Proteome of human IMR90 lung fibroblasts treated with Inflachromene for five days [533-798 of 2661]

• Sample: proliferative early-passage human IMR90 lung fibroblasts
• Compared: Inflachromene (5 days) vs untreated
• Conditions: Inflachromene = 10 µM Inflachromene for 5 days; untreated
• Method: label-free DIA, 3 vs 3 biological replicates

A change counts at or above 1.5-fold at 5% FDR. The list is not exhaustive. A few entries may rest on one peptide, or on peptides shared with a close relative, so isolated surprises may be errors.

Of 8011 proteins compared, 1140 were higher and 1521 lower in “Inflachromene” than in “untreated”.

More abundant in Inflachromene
{"Gene": "SLC35D1", "Protein": "Nucleotide sugar transporter SLC35D1", "Fold": "2.4-fold"}
{"Gene": "FADS3", "Protein": "Fatty acid desaturase 3", "Fold": "2.4-fold"}
{"Gene": "MRRF", "Protein": "Ribosome-recycling factor, mitochondrial", "Fold": "2.4-fold"}
{"Gene": "TUBA4A", "Protein": "Tubulin alpha-4A chain", "Fold": "2.4-fold"}
{"Gene": "ATP6V1G1", "Protein": "V-type proton ATPase subunit G 1", "Fold": "2.4-fold"}
{"Gene": "THTPA", "Protein": "Thiamine-triphosphatase", "Fold": "2.4-fold"}
{"Gene": "REEP5", "Protein": "Receptor expression-enhancing protein 5", "Fold": "2.4-fold"}
{"Gene": "SLC25A11", "Protein": "Mitochondrial 2-oxoglutarate/malate carrier protein", "Fold": "2.4-fold"}
{"Gene": "GCSH", "Protein": "Glycine cleavage system H protein, mitochondrial", "Fold": "2.4-fold"}
{"Gene": "PPP2R5B", "Protein": "Serine/threonine-protein phosphatase 2A 56 kDa regulatory subunit beta isoform", "Fold": "2.4-fold"}
{"Gene": "BAK1", "Protein": "Bcl-2 homologous antagonist/killer", "Fold": "2.4-fold"}
{"Gene": "PYM1", "Protein": "Partner of Y14 and mago", "Fold": "2.4-fold"}
{"Gene": "IGFBP3", "Protein": "Insulin-like growth factor-binding protein 3", "Fold": "2.4-fold"}
{"Gene": "HSPB6", "Protein": "Heat shock protein beta-6", "Fold": "2.3-fold"}
{"Gene": "MRPS36", "Protein": "", "Fold": "2.3-fold"}
{"Gene": "SELENOT", "Protein": "Thioredoxin reductase-like selenoprotein T", "Fold": "2.3-fold"}
{"Gene": "PNPO", "Protein": "Pyridoxine-5'-phosphate oxidase", "Fold": "2.3-fold"}
{"Gene": "TMEM192", "Protein": "Transmembrane protein 192", "Fold": "2.3-fold"}
{"Gene": "LAMTOR5", "Protein": "Ragulator complex protein LAMTOR5", "Fold": "2.3-fold"}
{"Gene": "SNX24", "Protein": "Sorting nexin-24", "Fold": "2.3-fold"}
{"Gene": "GSTA4", "Protein": "Glutathione S-transferase A4", "Fold": "2.3-fold"}
{"Gene": "DNASE1L1", "Protein": "Deoxyribonuclease-1-like 1", "Fold": "2.3-fold"}
{"Gene": "CCND3", "Protein": "G1/S-specific cyclin-D3", "Fold": "2.3-fold"}
{"Gene": "TALDO1", "Protein": "Transaldolase", "Fold": "2.3-fold"}
{"Gene": "YBEY", "Protein": "Endoribonuclease YbeY", "Fold": "2.3-fold"}
{"Gene": "AHCYL2", "Protein": "Adenosylhomocysteinase 3", "Fold": "2.3-fold"}
{"Gene": "ISCU", "Protein": "Iron-sulfur cluster assembly enzyme ISCU", "Fold": "2.3-fold"}
{"Gene": "ATP5MG", "Protein": "ATP synthase F(0) complex subunit g, mitochondrial", "Fold": "2.3-fold"}
{"Gene": "FLRT2", "Protein": "Leucine-rich repeat transmembrane protein FLRT2", "Fold": "2.3-fold"}
{"Gene": "SNCG", "Protein": "Gamma-synuclein", "Fold": "2.3-fold"}
{"Gene": "AGTRAP", "Protein": "Type-1 angiotensin II receptor-associated protein", "Fold": "2.3-fold"}
{"Gene": "BCAP31", "Protein": "B-cell receptor-associated protein 31", "Fold": "2.3-fold"}
{"Gene": "GDE1", "Protein": "Glycerophosphodiester phosphodiesterase 1", "Fold": "2.3-fold"}
{"Gene": "PYCARD", "Protein": "Apoptosis-associated speck-like protein containing a CARD", "Fold": "2.3-fold"}
{"Gene": "BPGM", "Protein": "Bisphosphoglycerate mutase", "Fold": "2.3-fold"}
{"Gene": "MFSD3", "Protein": "Major facilitator superfamily domain-containing protein 3", "Fold": "2.3-fold"}
{"Gene": "HMGA1", "Protein": "High mobility group protein HMG-I/HMG-Y", "Fold": "2.3-fold"}
{"Gene": "TAF10", "Protein": "Transcription initiation factor TFIID subunit 10", "Fold": "2.3-fold"}
{"Gene": "PARS2", "Protein": "Probable proline--tRNA ligase, mitochondrial", "Fold": "2.3-fold"}
{"Gene": "PEF1", "Protein": "Peflin", "Fold": "2.3-fold"}
{"Gene": "ATP5F1D", "Protein": "ATP synthase F(1) complex subunit delta, mitochondrial", "Fold": "2.3-fold"}
{"Gene": "DGAT1", "Protein": "Diacylglycerol O-acyltransferase 1", "Fold": "2.3-fold"}
{"Gene": "MANBA", "Protein": "Beta-mannosidase", "Fold": "2.3-fold"}
{"Gene": "ATG4A", "Protein": "Cysteine protease ATG4A", "Fold": "2.3-fold"}
{"Gene": "PTGFRN", "Protein": "Prostaglandin F2 receptor negative regulator", "Fold": "2.3-fold"}
{"Gene": "TMCO1", "Protein": "Calcium load-activated calcium channel", "Fold": "2.3-fold"}
{"Gene": "TIMM9", "Protein": "Mitochondrial import inner membrane translocase subunit Tim9", "Fold": "2.3-fold"}
{"Gene": "PPP1R14B", "Protein": "Protein phosphatase 1 regulatory subunit 14B", "Fold": "2.3-fold"}
{"Gene": "PGD", "Protein": "6-phosphogluconate dehydrogenase, decarboxylating", "Fold": "2.3-fold"}
{"Gene": "GLTP", "Protein": "Glycolipid transfer protein", "Fold": "2.3-fold"}
{"Gene": "PRNP", "Protein": "", "Fold": "2.3-fold"}
{"Gene": "ALDOC", "Protein": "Fructose-bisphosphate aldolase C", "Fold": "2.3-fold"}
{"Gene": "RHOJ", "Protein": "Rho-related GTP-binding protein RhoJ", "Fold": "2.3-fold"}
{"Gene": "ATP6V0A1", "Protein": "V-type proton ATPase 116 kDa subunit a 1", "Fold": "2.3-fold"}
{"Gene": "BLVRB", "Protein": "Flavin reductase (NADPH)", "Fold": "2.3-fold"}
{"Gene": "DYNLRB1", "Protein": "Dynein light chain roadblock-type 1", "Fold": "2.3-fold"}
{"Gene": "SDSL", "Protein": "Serine dehydratase-like", "Fold": "2.3-fold"}
{"Gene": "MAPRE3", "Protein": "Microtubule-associated protein RP/EB family member 3", "Fold": "2.3-fold"}
{"Gene": "TPI1", "Protein": "Triosephosphate isomerase", "Fold": "2.3-fold"}
{"Gene": "BLOC1S4", "Protein": "Biogenesis of lysosome-related organelles complex 1 subunit 4", "Fold": "2.3-fold"}
{"Gene": "RNF170", "Protein": "E3 ubiquitin-protein ligase RNF170", "Fold": "2.3-fold"}
{"Gene": "ACOT13", "Protein": "Acyl-coenzyme A thioesterase 13", "Fold": "2.3-fold"}
{"Gene": "PPP3R1", "Protein": "Calcineurin subunit B type 1", "Fold": "2.3-fold"}
{"Gene": "RDH11", "Protein": "Retinol dehydrogenase 11", "Fold": "2.3-fold"}
{"Gene": "DENR", "Protein": "Density-regulated protein", "Fold": "2.3-fold"}
{"Gene": "FLRT3", "Protein": "Leucine-rich repeat transmembrane protein FLRT3", "Fold": "2.3-fold"}
{"Gene": "FKBP1A", "Protein": "Peptidyl-prolyl cis-trans isomerase FKBP1A", "Fold": "2.3-fold"}
{"Gene": "TTC38", "Protein": "Tetratricopeptide repeat protein 38", "Fold": "2.3-fold"}
{"Gene": "PTRHD1", "Protein": "Putative peptidyl-tRNA hydrolase PTRHD1", "Fold": "2.2-fold"}
{"Gene": "CPEB2", "Protein": "Cytoplasmic polyadenylation element-binding protein 2", "Fold": "2.2-fold"}
{"Gene": "ARMC10", "Protein": "Armadillo repeat-containing protein 10", "Fold": "2.2-fold"}
{"Gene": "AK1", "Protein": "Adenylate kinase isoenzyme 1", "Fold": "2.2-fold"}
{"Gene": "CPT1C", "Protein": "Palmitoyl thioesterase CPT1C", "Fold": "2.2-fold"}
{"Gene": "PUDP", "Protein": "Pseudouridine-5'-phosphatase", "Fold": "2.2-fold"}
{"Gene": "DDA1", "Protein": "DET1- and DDB1-associated protein 1", "Fold": "2.2-fold"}
{"Gene": "ACAD11", "Protein": "Acyl-CoA dehydrogenase family member 11", "Fold": "2.2-fold"}
{"Gene": "ATP6V0C", "Protein": "V-type proton ATPase 16 kDa proteolipid subunit c", "Fold": "2.2-fold"}
{"Gene": "MAP1A", "Protein": "Microtubule-associated protein 1A", "Fold": "2.2-fold"}
{"Gene": "ATP5MJ", "Protein": "ATP synthase F(0) complex subunit j, mitochondrial", "Fold": "2.2-fold"}
{"Gene": "KCNAB2", "Protein": "Voltage-gated potassium channel subunit beta-2", "Fold": "2.2-fold"}
{"Gene": "ARSA", "Protein": "Arylsulfatase A", "Fold": "2.2-fold"}
{"Gene": "THEM4", "Protein": "Acyl-coenzyme A thioesterase THEM4", "Fold": "2.2-fold"}
{"Gene": "TIMM10", "Protein": "Mitochondrial import inner membrane translocase subunit Tim10", "Fold": "2.2-fold"}
{"Gene": "OPA3", "Protein": "Optic atrophy 3 protein", "Fold": "2.2-fold"}
{"Gene": "GSTO1", "Protein": "Glutathione S-transferase omega-1", "Fold": "2.2-fold"}
{"Gene": "RNASET2", "Protein": "Ribonuclease T2", "Fold": "2.2-fold"}
{"Gene": "GRPEL1", "Protein": "GrpE protein homolog 1, mitochondrial", "Fold": "2.2-fold"}
{"Gene": "CDIPT", "Protein": "CDP-diacylglycerol--inositol 3-phosphatidyltransferase", "Fold": "2.2-fold"}
{"Gene": "FAF2", "Protein": "FAS-associated factor 2", "Fold": "2.2-fold"}
{"Gene": "MMGT1", "Protein": "ER membrane protein complex subunit 5", "Fold": "2.2-fold"}
{"Gene": "NAXE", "Protein": "NAD(P)H-hydrate epimerase", "Fold": "2.2-fold"}
{"Gene": "LACTB2", "Protein": "Endoribonuclease LACTB2", "Fold": "2.2-fold"}
{"Gene": "SCPEP1", "Protein": "Retinoid-inducible serine carboxypeptidase", "Fold": "2.2-fold"}
{"Gene": "EI24", "Protein": "Etoposide-induced protein 2.4 homolog", "Fold": "2.2-fold"}
{"Gene": "SMIM20", "Protein": "Small integral membrane protein 20", "Fold": "2.2-fold"}
{"Gene": "COMT", "Protein": "Catechol O-methyltransferase", "Fold": "2.2-fold"}
{"Gene": "DIPK2A", "Protein": "Divergent protein kinase domain 2A", "Fold": "2.2-fold"}
{"Gene": "ASPH", "Protein": "Aspartyl/asparaginyl beta-hydroxylase", "Fold": "2.2-fold"}
{"Gene": "MCC", "Protein": "Colorectal mutant cancer protein", "Fold": "2.2-fold"}

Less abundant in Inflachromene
{"Gene name": "TGFBR3", "Name": "Transforming growth factor beta receptor type 3", "Fold": "3.5-fold"}
{"Gene name": "TEAD2", "Name": "Transcriptional enhancer factor TEF-4", "Fold": "3.5-fold"}
{"Gene name": "ELP3", "Name": "Elongator complex protein 3", "Fold": "3.4-fold"}
{"Gene name": "RRM1", "Name": "Ribonucleoside-diphosphate reductase large subunit", "Fold": "3.4-fold"}
{"Gene name": "SUN2", "Name": "SUN domain-containing protein 2", "Fold": "3.4-fold"}
{"Gene name": "BRD9", "Name": "Bromodomain-containing protein 9", "Fold": "3.4-fold"}
{"Gene name": "ENPP1", "Name": "Ectonucleotide pyrophosphatase/phosphodiesterase family member 1", "Fold": "3.4-fold"}
{"Gene name": "ASNS", "Name": "Asparagine synthetase [glutamine-hydrolyzing]", "Fold": "3.4-fold"}
{"Gene name": "SEMA7A", "Name": "Semaphorin-7A", "Fold": "3.4-fold"}
{"Gene name": "HAUS7", "Name": "HAUS augmin-like complex subunit 7", "Fold": "3.4-fold"}
{"Gene name": "NASP", "Name": "Nuclear autoantigenic sperm protein", "Fold": "3.4-fold"}
{"Gene name": "MCL1", "Name": "Induced myeloid leukemia cell differentiation protein Mcl-1", "Fold": "3.4-fold"}
{"Gene name": "ZFHX4", "Name": "Zinc finger homeobox protein 4", "Fold": "3.4-fold"}
{"Gene name": "STAG2", "Name": "Cohesin subunit SA-2", "Fold": "3.4-fold"}
{"Gene name": "FGFR1", "Name": "Fibroblast growth factor receptor 1", "Fold": "3.3-fold"}
{"Gene name": "MCMBP", "Name": "Mini-chromosome maintenance complex-binding protein", "Fold": "3.3-fold"}
{"Gene name": "LZTS1", "Name": "Leucine zipper putative tumor suppressor 1", "Fold": "3.3-fold"}
{"Gene name": "MDC1", "Name": "Mediator of DNA damage checkpoint protein 1", "Fold": "3.3-fold"}
{"Gene name": "TDP1", "Name": "Tyrosyl-DNA phosphodiesterase 1", "Fold": "3.3-fold"}
{"Gene name": "OLFML3", "Name": "Olfactomedin-like protein 3", "Fold": "3.3-fold"}
{"Gene name": "PARP1", "Name": "Poly [ADP-ribose] polymerase 1", "Fold": "3.3-fold"}
{"Gene name": "UVSSA", "Name": "UV-stimulated scaffold protein A", "Fold": "3.3-fold"}
{"Gene name": "COL1A1", "Name": "Collagen alpha-1(I) chain", "Fold": "3.3-fold"}
{"Gene name": "CTHRC1", "Name": "Collagen triple helix repeat-containing protein 1", "Fold": "3.2-fold"}
{"Gene name": "UBE2S", "Name": "Ubiquitin-conjugating enzyme E2 S", "Fold": "3.2-fold"}
{"Gene name": "SEMA4B", "Name": "Semaphorin-4B", "Fold": "3.2-fold"}
{"Gene name": "H1-2", "Name": "Histone H1.2", "Fold": "3.2-fold"}
{"Gene name": "SPRY2", "Name": "Protein sprouty homolog 2", "Fold": "3.2-fold"}
{"Gene name": "MET", "Name": "Hepatocyte growth factor receptor", "Fold": "3.2-fold"}
{"Gene name": "AEN", "Name": "Apoptosis-enhancing nuclease", "Fold": "3.2-fold"}
{"Gene name": "BCHE", "Name": "Cholinesterase", "Fold": "3.2-fold"}
{"Gene name": "HMGB2", "Name": "High mobility group protein B2", "Fold": "3.2-fold"}
{"Gene name": "SAMHD1", "Name": "Deoxynucleoside triphosphate triphosphohydrolase SAMHD1", "Fold": "3.2-fold"}
{"Gene name": "MAT1A", "Name": "S-adenosylmethionine synthase isoform type-1", "Fold": "3.2-fold"}
{"Gene name": "COQ2", "Name": "4-hydroxybenzoate polyprenyltransferase, mitochondrial", "Fold": "3.2-fold"}
{"Gene name": "HAS2", "Name": "Hyaluronan synthase 2", "Fold": "3.1-fold"}
{"Gene name": "SMC1A", "Name": "Structural maintenance of chromosomes protein 1A", "Fold": "3.1-fold"}
{"Gene name": "ETS1", "Name": "Protein C-ets-1", "Fold": "3.1-fold"}
{"Gene name": "FOXP1", "Name": "Forkhead box protein P1", "Fold": "3.1-fold"}
{"Gene name": "SUZ12", "Name": "Polycomb protein SUZ12", "Fold": "3.1-fold"}
{"Gene name": "LRP11", "Name": "Low-density lipoprotein receptor-related protein 11", "Fold": "3.1-fold"}
{"Gene name": "TBX3", "Name": "T-box transcription factor TBX3", "Fold": "3.1-fold"}
{"Gene name": "NACAD", "Name": "NAC-alpha domain-containing protein 1", "Fold": "3.1-fold"}
{"Gene name": "TBX5", "Name": "T-box transcription factor TBX5", "Fold": "3.1-fold"}
{"Gene name": "PDZRN3", "Name": "E3 ubiquitin-protein ligase PDZRN3", "Fold": "3.1-fold"}
{"Gene name": "SLC29A1", "Name": "Equilibrative nucleoside transporter 1", "Fold": "3.1-fold"}
{"Gene name": "HSPA2", "Name": "Heat shock-related 70 kDa protein 2", "Fold": "3.1-fold"}
{"Gene name": "WTIP", "Name": "Wilms tumor protein 1-interacting protein", "Fold": "3.1-fold"}
{"Gene name": "RARA", "Name": "Retinoic acid receptor alpha", "Fold": "3-fold"}
{"Gene name": "SHMT1", "Name": "Serine hydroxymethyltransferase, cytosolic", "Fold": "3-fold"}
{"Gene name": "SPP2", "Name": "Secreted phosphoprotein 24", "Fold": "3-fold"}
{"Gene name": "ZNF644", "Name": "Zinc finger protein 644", "Fold": "3-fold"}
{"Gene name": "LAPTM4B", "Name": "Lysosomal-associated transmembrane protein 4B", "Fold": "3-fold"}
{"Gene name": "ZNF24", "Name": "Zinc finger protein 24", "Fold": "3-fold"}
{"Gene name": "SMC3", "Name": "Structural maintenance of chromosomes protein 3", "Fold": "3-fold"}
{"Gene name": "TMEM200A", "Name": "Transmembrane protein 200A", "Fold": "3-fold"}
{"Gene name": "HMGB3", "Name": "High mobility group protein B3", "Fold": "3-fold"}
{"Gene name": "MEX3B", "Name": "RNA-binding protein MEX3B", "Fold": "3-fold"}
{"Gene name": "RGS12", "Name": "Regulator of G-protein signaling 12", "Fold": "3-fold"}
{"Gene name": "CENPA", "Name": "Histone H3-like centromeric protein A", "Fold": "3-fold"}
{"Gene name": "SCML2", "Name": "Sex comb on midleg-like protein 2", "Fold": "2.9-fold"}
{"Gene name": "KRT19", "Name": "Keratin, type I cytoskeletal 19", "Fold": "2.9-fold"}
{"Gene name": "RELN", "Name": "Reelin", "Fold": "2.9-fold"}
{"Gene name": "B3GALNT1", "Name": "UDP-GalNAc:beta-1,3-N-acetylgalactosaminyltransferase 1", "Fold": "2.9-fold"}
{"Gene name": "TCF12", "Name": "Transcription factor 12", "Fold": "2.9-fold"}
{"Gene name": "FOXC2", "Name": "Forkhead box protein C2", "Fold": "2.9-fold"}
{"Gene name": "CEP97", "Name": "Centrosomal protein of 97 kDa", "Fold": "2.9-fold"}
{"Gene name": "CBS", "Name": "Cystathionine beta-synthase", "Fold": "2.9-fold"}
{"Gene name": "FAM111A", "Name": "Serine protease FAM111A", "Fold": "2.9-fold"}
{"Gene name": "RNASEH2B", "Name": "Ribonuclease H2 subunit B", "Fold": "2.9-fold"}
{"Gene name": "SENP5", "Name": "Sentrin-specific protease 5", "Fold": "2.9-fold"}
{"Gene name": "RAD21", "Name": "Double-strand-break repair protein rad21 homolog", "Fold": "2.9-fold"}
{"Gene name": "DCK", "Name": "Deoxycytidine kinase", "Fold": "2.9-fold"}
{"Gene name": "TUBB2B", "Name": "Tubulin beta-2B chain", "Fold": "2.8-fold"}
{"Gene name": "DNMT3A", "Name": "DNA (cytosine-5)-methyltransferase 3A", "Fold": "2.8-fold"}
{"Gene name": "PDGFRA", "Name": "Platelet-derived growth factor receptor alpha", "Fold": "2.8-fold"}
{"Gene name": "BACE2", "Name": "Beta-secretase 2", "Fold": "2.8-fold"}
{"Gene name": "COL1A2", "Name": "Collagen alpha-2(I) chain", "Fold": "2.8-fold"}
{"Gene name": "HMGXB4", "Name": "HMG domain-containing protein 4", "Fold": "2.8-fold"}
{"Gene name": "BAZ1A", "Name": "Bromodomain adjacent to zinc finger domain protein 1A", "Fold": "2.8-fold"}
{"Gene name": "PTPRF", "Name": "Receptor-type tyrosine-protein phosphatase F", "Fold": "2.8-fold"}
{"Gene name": "CA12", "Name": "Carbonic anhydrase 12", "Fold": "2.8-fold"}
{"Gene name": "KDM2B", "Name": "Lysine-specific demethylase 2B", "Fold": "2.8-fold"}
{"Gene name": "REXO1", "Name": "RNA exonuclease 1 homolog", "Fold": "2.8-fold"}
{"Gene name": "PLXDC2", "Name": "Plexin domain-containing protein 2", "Fold": "2.8-fold"}
{"Gene name": "MATN2", "Name": "Matrilin-2", "Fold": "2.8-fold"}
{"Gene name": "NRP2", "Name": "Neuropilin-2", "Fold": "2.8-fold"}
{"Gene name": "HGFAC", "Name": "Hepatocyte growth factor activator serine protease", "Fold": "2.8-fold"}
{"Gene name": "NSD3", "Name": "Histone-lysine N-methyltransferase NSD3", "Fold": "2.8-fold"}
{"Gene name": "CCDC8", "Name": "Coiled-coil domain-containing protein 8", "Fold": "2.8-fold"}
{"Gene name": "FBLN1", "Name": "Fibulin-1", "Fold": "2.8-fold"}
{"Gene name": "ZNF830", "Name": "Zinc finger protein 830", "Fold": "2.8-fold"}
{"Gene name": "SIRT1", "Name": "NAD-dependent protein deacetylase sirtuin-1", "Fold": "2.8-fold"}
{"Gene name": "MLPH", "Name": "Melanophilin", "Fold": "2.8-fold"}
{"Gene name": "PCOLCE", "Name": "Procollagen C-endopeptidase enhancer 1", "Fold": "2.8-fold"}
{"Gene name": "MAK16", "Name": "Protein MAK16 homolog", "Fold": "2.8-fold"}
{"Gene name": "POC5", "Name": "Centrosomal protein POC5", "Fold": "2.8-fold"}
{"Gene name": "PDS5B", "Name": "Sister chromatid cohesion protein PDS5 homolog B", "Fold": "2.8-fold"}
{"Gene name": "LTBP2", "Name": "Latent-transforming growth factor beta-binding protein 2", "Fold": "2.8-fold"}

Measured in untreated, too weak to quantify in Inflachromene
{"Gene": "COLEC10", "Description": "Collectin-10", "Replicates detected": "3/3"}
{"Gene": "ZNF146", "Description": "Zinc finger protein OZF", "Replicates detected": "3/3"}
{"Gene": "PASK", "Description": "PAS domain-containing serine/threonine-protein kinase", "Replicates detected": "3/3"}
{"Gene": "ORC1", "Description": "Origin recognition complex subunit 1", "Replicates detected": "3/3"}
{"Gene": "COL15A1", "Description": "Collagen alpha-1(XV) chain", "Replicates detected": "3/3"}
{"Gene": "ARHGAP11A", "Description": "Rho GTPase-activating protein 11A", "Replicates detected": "3/3"}
{"Gene": "FANCL", "Description": "E3 ubiquitin-protein ligase FANCL", "Replicates detected": "3/3"}
{"Gene": "DONSON", "Description": "Protein downstream neighbor of Son", "Replicates detected": "3/3"}
{"Gene": "NAV2", "Description": "Neuron navigator 2", "Replicates detected": "3/3"}
{"Gene": "SEMA6D", "Description": "Semaphorin-6D", "Replicates detected": "3/3"}
{"Gene": "CILP2", "Description": "Cartilage intermediate layer protein 2", "Replicates detected": "3/3"}
{"Gene": "RAD51AP1", "Description": "RAD51-associated protein 1", "Replicates detected": "3/3"}
{"Gene": "MCM10", "Description": "Protein MCM10 homolog", "Replicates detected": "3/3"}
{"Gene": "COLEC12", "Description": "Collectin-12", "Replicates detected": "3/3"}
{"Gene": "VANGL2", "Description": "Vang-like protein 2", "Replicates detected": "3/3"}
{"Gene": "CCDC82", "Description": "Coiled-coil domain-containing protein 82", "Replicates detected": "3/3"}
{"Gene": "AEBP2", "Description": "Zinc finger protein AEBP2", "Replicates detected": "3/3"}
{"Gene": "SGO2", "Description": "Shugoshin 2", "Replicates detected": "3/3"}
{"Gene": "SAPCD2", "Description": "Suppressor APC domain-containing protein 2", "Replicates detected": "3/3"}
{"Gene": "FANCB", "Description": "Fanconi anemia group B protein", "Replicates detected": "3/3"}
{"Gene": "FOXD1", "Description": "Forkhead box protein D1", "Replicates detected": "3/3"}
{"Gene": "ATAD5", "Description": "ATPase family AAA domain-containing protein 5", "Replicates detected": "3/3"}
{"Gene": "MMP9", "Description": "Matrix metalloproteinase-9", "Replicates detected": "3/3"}
{"Gene": "LRR1", "Description": "Leucine-rich repeat protein 1", "Replicates detected": "3/3"}
{"Gene": "HGD", "Description": "Homogentisate 1,2-dioxygenase", "Replicates detected": "3/3"}
{"Gene": "SPICE1", "Description": "Spindle and centriole-associated protein 1", "Replicates detected": "3/3"}
{"Gene": "VSIG10", "Description": "V-set and immunoglobulin domain-containing protein 10", "Replicates detected": "3/3"}
{"Gene": "TROAP", "Description": "Tastin", "Replicates detected": "3/3"}
{"Gene": "FANCE", "Description": "Fanconi anemia group E protein", "Replicates detected": "3/3"}
{"Gene": "TYRO3", "Description": "Tyrosine-protein kinase receptor TYRO3", "Replicates detected": "3/3"}
{"Gene": "ZBTB10", "Description": "Zinc finger and BTB domain-containing protein 10", "Replicates detected": "3/3"}
{"Gene": "JADE1", "Description": "Protein Jade-1", "Replicates detected": "3/3"}
{"Gene": "R3HDM4", "Description": "R3H domain-containing protein 4", "Replicates detected": "3/3"}
{"Gene": "CDCA5", "Description": "Sororin", "Replicates detected": "3/3"}
{"Gene": "PATZ1", "Description": "POZ-, AT hook-, and zinc finger-containing protein 1", "Replicates detected": "3/3"}
{"Gene": "ZNF362", "Description": "Zinc finger protein 362", "Replicates detected": "3/3"}
{"Gene": "RAD54B", "Description": "DNA repair and recombination protein RAD54B", "Replicates detected": "3/3"}
{"Gene": "DYRK2", "Description": "Dual specificity tyrosine-phosphorylation-regulated kinase 2", "Replicates detected": "3/3"}
{"Gene": "ZSWIM9", "Description": "Uncharacterized protein ZSWIM9", "Replicates detected": "3/3"}
{"Gene": "BARD1", "Description": "BRCA1-associated RING domain protein 1", "Replicates detected": "3/3"}
{"Gene": "CEP57", "Description": "Centrosomal protein of 57 kDa", "Replicates detected": "3/3"}
{"Gene": "KIF18B", "Description": "Kinesin-like protein KIF18B", "Replicates detected": "3/3"}
{"Gene": "NELL2", "Description": "Protein kinase C-binding protein NELL2", "Replicates detected": "3/3"}
{"Gene": "GTSE1", "Description": "G2 and S phase-expressed protein 1", "Replicates detected": "3/3"}
{"Gene": "SPIN4", "Description": "Spindlin-4", "Replicates detected": "3/3"}
{"Gene": "PGAM4", "Description": "Probable phosphoglycerate mutase 4", "Replicates detected": "3/3"}
{"Gene": "KIAA1549L", "Description": "UPF0606 protein KIAA1549L", "Replicates detected": "3/3"}
{"Gene": "GAS2L3", "Description": "GAS2-like protein 3", "Replicates detected": "3/3"}
{"Gene": "INSR", "Description": "Insulin receptor", "Replicates detected": "3/3"}
{"Gene": "RNF138", "Description": "E3 ubiquitin-protein ligase RNF138", "Replicates detected": "3/3"}
{"Gene": "MASP1", "Description": "Mannan-binding lectin serine protease 1", "Replicates detected": "3/3"}
{"Gene": "RASSF4", "Description": "Ras association domain-containing protein 4", "Replicates detected": "3/3"}
{"Gene": "TEF", "Description": "Thyrotroph embryonic factor", "Replicates detected": "3/3"}
{"Gene": "CBX2", "Description": "Chromobox protein homolog 2", "Replicates detected": "3/3"}
{"Gene": "SMAD9", "Description": "Mothers against decapentaplegic homolog 9", "Replicates detected": "3/3"}
{"Gene": "SPOCD1", "Description": "SPOC domain-containing protein 1", "Replicates detected": "3/3"}
{"Gene": "ANGPTL3", "Description": "Angiopoietin-related protein 3", "Replicates detected": "3/3"}
{"Gene": "FBXL6", "Description": "F-box/LRR-repeat protein 6", "Replicates detected": "3/3"}
{"Gene": "AEBP1", "Description": "Adipocyte enhancer-binding protein 1", "Replicates detected": "3/3"}
{"Gene": "SNRNP48", "Description": "U11/U12 small nuclear ribonucleoprotein 48 kDa protein", "Replicates detected": "3/3"}
{"Gene": "TNFAIP8L1", "Description": "Tumor necrosis factor alpha-induced protein 8-like protein 1", "Replicates detected": "3/3"}
{"Gene": "ZNF503", "Description": "Zinc finger protein 503", "Replicates detected": "3/3"}
{"Gene": "DCHS1", "Description": "Protocadherin-16", "Replicates detected": "3/3"}
{"Gene": "OIT3", "Description": "Oncoprotein-induced transcript 3 protein", "Replicates detected": "3/3"}
{"Gene": "SFTPB", "Description": "Pulmonary surfactant-associated protein B", "Replicates detected": "3/3"}
{"Gene": "PPDPF", "Description": "Pancreatic progenitor cell differentiation and proliferation factor", "Replicates detected": "3/3"}
{"Gene": "TNFRSF1B", "Description": "Tumor necrosis factor receptor superfamily member 1B", "Replicates detected": "3/3"}
{"Gene": "WDR5B", "Description": "WD repeat-containing protein 5B", "Replicates detected": "3/3"}